**Small molecules identified in raw beef chuck roast (Bos taurus)**

A piece of raw beef chuck roast, which is mainly skeletal muscle, was extracted and profiled by untargeted liquid chromatography with tandem mass spectrometry. Compounds were named by matching their fragmentation spectra against public spectral libraries. The sample belongs to a broad survey of everyday foods.

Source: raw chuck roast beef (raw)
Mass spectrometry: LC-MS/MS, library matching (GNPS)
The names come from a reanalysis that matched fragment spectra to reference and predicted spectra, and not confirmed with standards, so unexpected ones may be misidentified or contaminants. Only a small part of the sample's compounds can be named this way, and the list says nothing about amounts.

Asp-Phe; Carnosine; Histidine; Tryptophan; Tyrosyl-proline; Valylproline.

Carnosine is a histidine-containing dipeptide that is abundant in skeletal muscle, where it helps buffer acid. The short dipeptides Asp-Phe, Tyr-Pro and Val-Pro are likely fragments of protein breakdown in meat. Library matching names only a small fraction of the compounds in a food, so many major meat metabolites are not named here.